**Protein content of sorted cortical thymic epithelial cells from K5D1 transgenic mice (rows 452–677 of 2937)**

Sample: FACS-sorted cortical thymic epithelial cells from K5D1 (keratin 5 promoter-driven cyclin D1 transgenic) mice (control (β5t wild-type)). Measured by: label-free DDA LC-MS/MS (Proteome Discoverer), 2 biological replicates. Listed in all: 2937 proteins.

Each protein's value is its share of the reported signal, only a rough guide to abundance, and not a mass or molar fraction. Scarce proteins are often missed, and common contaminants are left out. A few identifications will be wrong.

* Tnpo1, Transportin-1 [Q8BFY9] — 0.032%
* Serpina1a, Alpha-1-antitrypsin 1-1 [P07758] — 0.032%
* Etfb, Electron transfer flavoprotein subunit beta [Q9DCW4] — 0.032%
* Rbmxl1, RNA binding motif protein, X-linked-like-1 [Q91VM5] — 0.032%
* Smarca5, SWI/SNF-related matrix-associated actin-dependent regulator of chromatin subfamily A member 5 [Q91ZW3] — 0.032%
* Gatd3, Glutamine amidotransferase-like class 1 domain-containing protein 3, mitochondrial [Q9D172] — 0.032%
* Idh3a, Isocitrate dehydrogenase [NAD] subunit alpha, mitochondrial [Q9D6R2] — 0.032%
* Txnl1, Thioredoxin-like protein 1 [Q8CDN6] — 0.032%
* Lmnb2, Lamin-B2 [P21619] — 0.032%
* Tmed10, Transmembrane emp24 domain-containing protein 10 [Q9D1D4] — 0.032%
* Actr1a, Alpha-centractin [P61164] — 0.032%
* Pfkl, ATP-dependent 6-phosphofructokinase, liver type [P12382] — 0.032%
* H2az1, Histone H2A.Z [P0C0S6] — 0.032%
* Snx2, Sorting nexin-2 [Q9CWK8] — 0.032%
* Psma2, Proteasome subunit alpha type-2 [P49722] — 0.031%
* Capns1, Calpain small subunit 1 [O88456] — 0.031%
* Uba2, SUMO-activating enzyme subunit 2 [Q9Z1F9] — 0.031%
* Capn1, Calpain-1 catalytic subunit [O35350] — 0.031%
* Hist1h2af, Histone H2A type 1-F [Q8CGP5] — 0.031%
* Napa, Alpha-soluble NSF attachment protein [Q9DB05] — 0.031%
* Nsfl1c, NSFL1 cofactor p47 [Q9CZ44] — 0.031%
* Pkp3, Plakophilin-3 [Q9QY23] — 0.03%
* Psip1, PC4 and SFRS1-interacting protein [Q99JF8] — 0.03%
* Sec23a, Protein transport protein Sec23A [Q01405] — 0.03%
* Rars1, Arginine--tRNA ligase, cytoplasmic [Q9D0I9] — 0.03%
* Apoa1, Apolipoprotein A-I [Q00623] — 0.03%
* Sacm1l, Phosphatidylinositol-3-phosphatase SAC1 [Q9EP69] — 0.03%
* Ivd, Isovaleryl-CoA dehydrogenase, mitochondrial [Q9JHI5] — 0.03%
* Atp6v1b2, V-type proton ATPase subunit B, brain isoform [P62814] — 0.03%
* Itga6, Integrin alpha-6 [Q61739] — 0.03%
* Copb1, Coatomer subunit beta [Q9JIF7] — 0.03%
* Psmc5, 26S proteasome regulatory subunit 8 [P62196] — 0.03%
* Dnpep, Aspartyl aminopeptidase [Q9Z2W0] — 0.03%
* Septin9, Septin-9 [Q80UG5] — 0.03%
* Pdia6, Protein disulfide-isomerase A6 [Q922R8] — 0.029%
* Tial1, Nucleolysin TIAR [P70318] — 0.029%
* Anp32b, Acidic leucine-rich nuclear phosphoprotein 32 family member B [Q9EST5] — 0.029%
* Abhd14b, Putative protein-lysine deacylase ABHD14B [Q8VCR7] — 0.029%
* Gpd2, Glycerol-3-phosphate dehydrogenase, mitochondrial [Q64521] — 0.029%
* Arpc1b, Actin-related protein 2/3 complex subunit 1B [Q9WV32] — 0.029%
* Rps11, Small ribosomal subunit protein uS17 [P62281] — 0.029%
* Kif5b, Kinesin-1 heavy chain [Q61768] — 0.029%
* Eif3b, Eukaryotic translation initiation factor 3 subunit B [Q8JZQ9] — 0.029%
* Sf3b1, Splicing factor 3B subunit 1 [Q99NB9] — 0.029%
* Iqgap2, Ras GTPase-activating-like protein IQGAP2 [Q3UQ44] — 0.029%
* Eef1d, Elongation factor 1-delta [P57776] — 0.029%
* Map4, Microtubule-associated protein 4 [P27546] — 0.029%
* Actr2, Actin-related protein 2 [P61161] — 0.029%
* Ppa1, Inorganic pyrophosphatase [Q9D819] — 0.029%
* Eif2s1, Eukaryotic translation initiation factor 2 subunit 1 [Q6ZWX6] — 0.028%
* Sfxn1, Sideroflexin-1 [Q99JR1] — 0.028%
* Ywhag, 14-3-3 protein gamma [P61982] — 0.028%
* Myo1d, Unconventional myosin-Id [Q5SYD0] — 0.028%
* Psmd8, 26S proteasome non-ATPase regulatory subunit 8 [Q9CX56] — 0.028%
* Vps35, Vacuolar protein sorting-associated protein 35 [Q9EQH3] — 0.028%
* Mcm3, DNA replication licensing factor MCM3 [P25206] — 0.028%
* Smarcc2, SWI/SNF complex subunit SMARCC2 [Q6PDG5] — 0.028%
* Hnrnpa0, Heterogeneous nuclear ribonucleoprotein A0 [Q9CX86] — 0.028%
* Hmgb2, High mobility group protein B2 [P30681] — 0.028%
* Cox4i1, Cytochrome c oxidase subunit 4 isoform 1, mitochondrial [P19783] — 0.028%
* Cnn2, Calponin-2 [Q08093] — 0.028%
* Mtarc2, Mitochondrial amidoxime reducing component 2 [Q922Q1] — 0.028%
* Hnrnpll, Heterogeneous nuclear ribonucleoprotein L-like [Q921F4] — 0.028%
* Pura, Transcriptional activator protein Pur-alpha [P42669] — 0.028%
* Niban1, Protein Niban 1 [Q3UW53] — 0.028%
* Smc1a, Structural maintenance of chromosomes protein 1A [Q9CU62] — 0.028%
* Psmb4, Proteasome subunit beta type-4 [P99026] — 0.027%
* Glrx3, Glutaredoxin-3 [Q9CQM9] — 0.027%
* Atp5pb, ATP synthase peripheral stalk subunit b, mitochondrial [Q9CQQ7] — 0.027%
* Rpl10, Large ribosomal subunit protein uL16 [Q6ZWV3] — 0.027%
* Septin7, Septin-7 [O55131] — 0.027%
* Erlin2, Erlin-2 [Q8BFZ9] — 0.027%
* Lap3, Cytosol aminopeptidase [Q9CPY7] — 0.027%
* Srsf6, Serine/arginine-rich splicing factor 6 [Q3TWW8] — 0.027%
* Pgd, 6-phosphogluconate dehydrogenase, decarboxylating [Q9DCD0] — 0.027%
* Comt, Catechol O-methyltransferase [O88587] — 0.027%
* Rps18, Small ribosomal subunit protein uS13 [P62270] — 0.027%
* Dctn2, Dynactin subunit 2 [Q99KJ8] — 0.027%
* Arpc4, Actin-related protein 2/3 complex subunit 4 [P59999] — 0.027%
* Sae1, SUMO-activating enzyme subunit 1 [Q9R1T2] — 0.027%
* Prmt1, Protein arginine N-methyltransferase 1 [Q9JIF0] — 0.027%
* Thy1, Thy-1 membrane glycoprotein [P01831] — 0.027%
* Ralb, Ras-related protein Ral-B [Q9JIW9] — 0.026%
* H2ax, Histone H2AX [P27661] — 0.026%
* Fkbp5, Peptidyl-prolyl cis-trans isomerase FKBP5 [Q64378] — 0.026%
* Snrnp70, U1 small nuclear ribonucleoprotein 70 kDa [Q62376] — 0.026%
* Dsc2, Desmocollin-2 [P55292] — 0.026%
* Ppid, Peptidyl-prolyl cis-trans isomerase D [Q9CR16] — 0.026%
* Ndufv1, NADH dehydrogenase [ubiquinone] flavoprotein 1, mitochondrial [Q91YT0] — 0.026%
* Ecpas, Proteasome adapter and scaffold protein ECM29 [Q6PDI5] — 0.026%
* Cpne3, Copine-3 [Q8BT60] — 0.026%
* Rps6, Small ribosomal subunit protein eS6 [P62754] — 0.026%
* Hnrnpul1, Heterogeneous nuclear ribonucleoprotein U-like protein 1 [Q8VDM6] — 0.026%
* Rdx, Radixin [P26043] — 0.026%
* Cpt1a, Carnitine O-palmitoyltransferase 1, liver isoform [P97742] — 0.026%
* Sars1, Serine--tRNA ligase, cytoplasmic [P26638] — 0.026%
* Pls3, Plastin-3 [Q99K51] — 0.026%
* Hdac1, Histone deacetylase 1 [O09106] — 0.025%
* Aco1, Cytoplasmic aconitate hydratase [P28271] — 0.025%
* FAM120A, Constitutive coactivator of PPAR-gamma-like protein 1 [Q6A0A9] — 0.025%
* Mcm6, DNA replication licensing factor MCM6 [P97311] — 0.025%
* Serpinb1a, Leukocyte elastase inhibitor A [Q9D154] — 0.025%
* Dlat, Dihydrolipoyllysine-residue acetyltransferase component of pyruvate dehydrogenase complex, mitochondrial [Q8BMF4] — 0.025%
* Thrap3, Thyroid hormone receptor-associated protein 3 [Q569Z6] — 0.025%
* Rab14, Ras-related protein Rab-14 [Q91V41] — 0.025%
* Sun2, SUN domain-containing protein 2 [Q8BJS4] — 0.025%
* Plekha7, Pleckstrin homology domain-containing family A member 7 [Q3UIL6] — 0.025%
* Anp32e, Acidic leucine-rich nuclear phosphoprotein 32 family member E [P97822] — 0.025%
* Psmd4, 26S proteasome non-ATPase regulatory subunit 4 [O35226] — 0.024%
* Hsd17b10, 3-hydroxyacyl-CoA dehydrogenase type-2 [O08756] — 0.024%
* Nop56, Nucleolar protein 56 [Q9D6Z1] — 0.024%
* Itgb1, Integrin beta-1 [P09055] — 0.024%
* Ppp1cb, Serine/threonine-protein phosphatase PP1-beta catalytic subunit [P62141] — 0.024%
* Pcbp2, Poly(rC)-binding protein 2 [Q61990] — 0.024%
* Rpl35a, Large ribosomal subunit protein eL33 [O55142] — 0.024%
* Naxe, NAD(P)H-hydrate epimerase [Q8K4Z3] — 0.024%
* Spr, Sepiapterin reductase [Q64105] — 0.024%
* Akr1b1, Aldo-keto reductase family 1 member B1 [P45376] — 0.024%
* Anxa8, Annexin A8 [O35640] — 0.024%
* Acin1, Apoptotic chromatin condensation inducer in the nucleus [Q9JIX8] — 0.024%
* Smc3, Structural maintenance of chromosomes protein 3 [Q9CW03] — 0.024%
* Lamp1, Lysosome-associated membrane glycoprotein 1 [P11438] — 0.024%
* Pls1, Plastin-1 [Q3V0K9] — 0.024%
* Plin3, Perilipin-3 [Q9DBG5] — 0.024%
* Acad9, Complex I assembly factor ACAD9, mitochondrial [Q8JZN5] — 0.024%
* Decr1, 2,4-dienoyl-CoA reductase [(3E)-enoyl-CoA-producing], mitochondrial [Q9CQ62] — 0.023%
* Hcfc1, Host cell factor 1 [Q61191] — 0.023%
* Sf3a1, Splicing factor 3A subunit 1 [Q8K4Z5] — 0.023%
* Tpr, Nucleoprotein TPR [F6ZDS4] — 0.023%
* Gfpt1, Glutamine--fructose-6-phosphate aminotransferase [isomerizing] 1 [P47856] — 0.023%
* Gdi1, Rab GDP dissociation inhibitor alpha [P50396] — 0.023%
* Rps6ka3, Ribosomal protein S6 kinase alpha-3 [P18654] — 0.023%
* Lonp1, Lon protease homolog, mitochondrial [Q8CGK3] — 0.023%
* Lman2, Vesicular integral-membrane protein VIP36 [Q9DBH5] — 0.023%
* Coro1b, Coronin-1B [Q9WUM3] — 0.023%
* Ap2m1, AP-2 complex subunit mu [P84091] — 0.023%
* Rpl23, Large ribosomal subunit protein uL14 [P62830] — 0.023%
* Icam1, Intercellular adhesion molecule 1 [P13597] — 0.023%
* Metap2, Methionine aminopeptidase 2 [O08663] — 0.023%
* Rpl30, Large ribosomal subunit protein eL30 [P62889] — 0.023%
* Rps5, Small ribosomal subunit protein uS7 [P97461] — 0.023%
* Dnm2, Dynamin-2 [P39054] — 0.023%
* Inpp1, Inositol polyphosphate 1-phosphatase [P49442] — 0.023%
* Cyb5a, Cytochrome b5 [P56395] — 0.023%
* Impa1, Inositol monophosphatase 1 [O55023] — 0.023%
* Cdh1, Cadherin-1 [P09803] — 0.023%
* Gmpr, GMP reductase 1 [Q9DCZ1] — 0.023%
* Dsg2, Desmoglein-2 [O55111] — 0.023%
* Hspa4l, Heat shock 70 kDa protein 4L [P48722] — 0.023%
* Ndrg3, Protein NDRG3 [Q9QYF9] — 0.023%
* Usp14, Ubiquitin carboxyl-terminal hydrolase 14 [Q9JMA1] — 0.022%
* Purb, Transcriptional regulator protein Pur-beta [O35295] — 0.022%
* Cbr3, Carbonyl reductase [NADPH] 3 [Q8K354] — 0.022%
* Eml2, Echinoderm microtubule-associated protein-like 2 [Q7TNG5] — 0.022%
* Acadm, Medium-chain specific acyl-CoA dehydrogenase, mitochondrial [P45952] — 0.022%
* Ppp1r12a, Protein phosphatase 1 regulatory subunit 12A [Q9DBR7] — 0.022%
* Gcat, 2-amino-3-ketobutyrate coenzyme A ligase, mitochondrial [O88986] — 0.022%
* Eif3c, Eukaryotic translation initiation factor 3 subunit C [Q8R1B4] — 0.022%
* Rtn4, Reticulon-4 [Q99P72] — 0.022%
* Macf1, Microtubule-actin cross-linking factor 1, isoforms 1/2/3/4 [Q9QXZ0] — 0.022%
* Esyt2, Extended synaptotagmin-2 [Q3TZZ7] — 0.022%
* Ddx6, Probable ATP-dependent RNA helicase DDX6 [P54823] — 0.022%
* Cdk5rap3, CDK5 regulatory subunit-associated protein 3 [Q99LM2] — 0.022%
* Rps23, Small ribosomal subunit protein uS12 [P62267] — 0.022%
* Rps14, Small ribosomal subunit protein uS11 [P62264] — 0.022%
* Fh, Fumarate hydratase, mitochondrial [P97807] — 0.022%
* Rnpep, Aminopeptidase B [Q8VCT3] — 0.021%
* Stxbp2, Syntaxin-binding protein 2 [Q64324] — 0.021%
* Actg1, Actin, cytoplasmic 2 [P63260] — 0.021%
* C3, Complement C3 [P01027] — 0.021%
* Nop58, Nucleolar protein 58 [Q6DFW4] — 0.021%
* Alad, Delta-aminolevulinic acid dehydratase [P10518] — 0.021%
* Rnf213, E3 ubiquitin-protein ligase RNF213 [E9Q555] — 0.021%
* Erap1, Endoplasmic reticulum aminopeptidase 1 [Q9EQH2] — 0.021%
* Pgls, 6-phosphogluconolactonase [Q9CQ60] — 0.021%
* Srsf3, Serine/arginine-rich splicing factor 3 [P84104] — 0.021%
* Sucla2, Succinate--CoA ligase [ADP-forming] subunit beta, mitochondrial [Q9Z2I9] — 0.021%
* Chd4, Chromodomain-helicase-DNA-binding protein 4 [Q6PDQ2] — 0.021%
* Npc2, NPC intracellular cholesterol transporter 2 [Q9Z0J0] — 0.021%
* Ifitm3, Interferon-induced transmembrane protein 3 [Q9CQW9] — 0.021%
* Epcam, Epithelial cell adhesion molecule [Q99JW5] — 0.021%
* Mcm5, DNA replication licensing factor MCM5 [P49718] — 0.021%
* Inmt, Indolethylamine N-methyltransferase [P40936] — 0.021%
* Pgrmc1, Membrane-associated progesterone receptor component 1 [O55022] — 0.021%
* Pds5b, Sister chromatid cohesion protein PDS5 homolog B [Q4VA53] — 0.021%
* Rab18, Ras-related protein Rab-18 [P35293] — 0.021%
* Etfdh, Electron transfer flavoprotein-ubiquinone oxidoreductase, mitochondrial [Q921G7] — 0.02%
* Tpp1, Tripeptidyl-peptidase 1 [O89023] — 0.02%
* Rpl27, Large ribosomal subunit protein eL27 [P61358] — 0.02%
* Arpc1a, Actin-related protein 2/3 complex subunit 1A [Q9R0Q6] — 0.02%
* Vps29, Vacuolar protein sorting-associated protein 29 [Q9QZ88] — 0.02%
* Rab21, Ras-related protein Rab-21 [P35282] — 0.02%
* Rps16, Small ribosomal subunit protein uS9 [P14131] — 0.02%
* Sec13, Protein SEC13 homolog [Q9D1M0] — 0.02%
* Acadsb, Short/branched chain specific acyl-CoA dehydrogenase, mitochondrial [Q9DBL1] — 0.02%
* Slc25a24, Mitochondrial adenyl nucleotide antiporter SLC25A24 [Q8BMD8] — 0.02%
* Tjp2, Tight junction protein 2 [Q9Z0U1] — 0.02%
* Tra2b, Transformer-2 protein homolog beta [P62996] — 0.02%
* Stat3, Signal transducer and activator of transcription 3 [P42227] — 0.02%
* Stx7, Syntaxin-7 [O70439] — 0.02%
* Ctsb, Cathepsin B [P10605] — 0.02%
* Mcm7, DNA replication licensing factor MCM7 [Q61881] — 0.02%
* Mta2, Metastasis-associated protein MTA2 [Q9R190] — 0.02%
* Ptpn6, Tyrosine-protein phosphatase non-receptor type 6 [P29351] — 0.02%
* Nap1l1, Nucleosome assembly protein 1-like 1 [P28656] — 0.02%
* Tmed9, Transmembrane emp24 domain-containing protein 9 [Q99KF1] — 0.02%
* Api5, Apoptosis inhibitor 5 [O35841] — 0.019%
* Ifi202, Interferon-activable protein 202 [Q9R002] — 0.019%
* Cndp2, Cytosolic non-specific dipeptidase [Q9D1A2] — 0.019%
* Myo18a, Unconventional myosin-XVIIIa [Q9JMH9] — 0.019%
* Csrp2, Cysteine and glycine-rich protein 2 [P97314] — 0.019%
* Ppp2ca, Serine/threonine-protein phosphatase 2A catalytic subunit alpha isoform [P63330] — 0.019%
* Pc, Pyruvate carboxylase, mitochondrial [Q05920] — 0.019%
* Psmd7, 26S proteasome non-ATPase regulatory subunit 7 [P26516] — 0.019%
* Atl3, Atlastin-3 [Q91YH5] — 0.019%
* Bub3, Mitotic checkpoint protein BUB3 [Q9WVA3] — 0.019%
* Prkacb, cAMP-dependent protein kinase catalytic subunit beta [P68181] — 0.019%
* Supt5h, Transcription elongation factor SPT5 [O55201] — 0.019%
* Npl, N-acetylneuraminate lyase [Q9DCJ9] — 0.019%
* Eif4a2, Eukaryotic initiation factor 4A-II [P10630] — 0.019%
* Clint1, Clathrin interactor 1 [Q99KN9] — 0.019%
* Rpl11, Large ribosomal subunit protein uL5 [Q9CXW4] — 0.019%
* Palld, Palladin [Q9ET54] — 0.019%
* Eif3i, Eukaryotic translation initiation factor 3 subunit I [Q9QZD9] — 0.019%
* Nans, N-acetylneuraminate-9-phosphate synthase [Q99J77] — 0.019%
* Lbr, Delta(14)-sterol reductase LBR [Q3U9G9] — 0.019%